# Bos taurus PPHLN1, Periphilin 1

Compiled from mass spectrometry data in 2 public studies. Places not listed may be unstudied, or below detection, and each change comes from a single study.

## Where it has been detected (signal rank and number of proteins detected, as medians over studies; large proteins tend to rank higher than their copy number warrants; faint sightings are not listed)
- myoblasts [rank 1800 of 4800 (1 study)]
- testis [rank 2300 of 4400 (1 study)]

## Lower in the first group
- conventional differentiation medium vs undifferentiated myoblasts in myoblast medium [primary bovine myoblast lines derived from skeletal muscle and expanded in culture]: 1.4-fold (n=2)